# Sus scrofa Ribonuclease P/MRP subunit p40 (RPP40)

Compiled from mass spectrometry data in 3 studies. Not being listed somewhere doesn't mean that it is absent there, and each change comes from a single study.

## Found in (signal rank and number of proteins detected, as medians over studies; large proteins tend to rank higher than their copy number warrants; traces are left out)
• pancreatic ductal organoids	#4100 of 8300 (1 study)
• pituitary gland	#3900 of 6400 (1 study)
• pancreas	#4700 of 6900 (1 study)